otc, ornithine carbamoyltransferase, Danio rerio

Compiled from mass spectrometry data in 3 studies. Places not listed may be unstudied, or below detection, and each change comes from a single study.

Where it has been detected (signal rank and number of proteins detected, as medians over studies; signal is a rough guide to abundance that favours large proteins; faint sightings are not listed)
- PAC2 cells [no. 3000 of 6400 (1 study)]
- larva [no. 3900 of 6000 (1 study)]
- embryo [no. 4700 of 7700 (1 study)]

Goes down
- day 14 (stationary phase) vs day 8 (exponential phase) [zebrafish PAC2 embryonic cell line cultured cells]: 1.9-fold (n=4)
- day 28 (late stationary phase) vs day 4 (early exponential phase) [zebrafish PAC2 embryonic cell line cultured cells]: 4.4-fold (n=3)
- day 18 (early stationary phase) vs day 7 (mid-exponential phase) [zebrafish PAC2 embryonic cell line cultured cells]: 2.9-fold (n=3)